## Drosophila melanogaster porin (Voltage-dependent anion-selective channel)

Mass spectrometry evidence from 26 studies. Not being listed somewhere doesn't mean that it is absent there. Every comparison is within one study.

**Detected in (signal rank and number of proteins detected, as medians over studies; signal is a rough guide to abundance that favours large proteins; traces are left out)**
head [rank 14 of 4600 (4 studies, 11 to 92)]
flight muscle [rank 12 of 2200 (1 study)]
embryo [rank 13 of 1600 (1 study)]
whole body [rank 22 of 2500 (4 studies, 11 to 30)]
midgut [rank 20 of 1400 (3 studies, 17 to 37)]
prepupa [rank 48 of 6900 (1 study)]
larva [rank 48 of 5100 (2 studies, 47 to 49)]
male accessory gland [rank 26 of 1500 (1 study)]
testis [rank 51 of 5700 (1 study)]
female reproductive tract [rank 34 of 1700 (1 study)]
trachea [rank 63 of 700 (1 study)]
S2R+ cells [rank 350 of 4200 (1 study)]
S2 cells (Drosophila melanogaster with Cricket paralysis virus) [rank 350 of 750 (2 studies, 17 to 680)]
S2 cells [rank 600 of 1400 (1 study)]

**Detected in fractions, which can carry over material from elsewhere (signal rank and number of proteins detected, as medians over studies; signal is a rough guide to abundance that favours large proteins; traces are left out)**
brain, mitochondria [rank 4 of 2000 (1 study)]
L2-4 cells, membranes [rank 8 of 3900 (1 study)]
L2-4 cells, final pellet [rank 10 of 3300 (1 study)]
S2 cells, lipid droplets [rank 29 of 4100 (1 study)]
Kc167 cells, nucleus [rank 34 of 3600 (1 study)]
L2-4 cells, soluble nuclear extract [rank 37 of 3800 (1 study)]
L2-4 cells, chromatin [rank 78 of 3400 (1 study)]
L2-4 cells, cytoplasm [rank 130 of 3300 (1 study)]
embryo, nucleus [rank 240 of 3600 (1 study)]

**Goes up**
P. entomophila infection (16 h) vs uninfected [dissected guts of adult female Drosophila melanogaster]: 1.6-fold (n=5)

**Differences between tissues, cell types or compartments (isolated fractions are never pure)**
jump muscle vs flight muscle [Drosophila melanogaster]: 2.9-fold lower (n=2)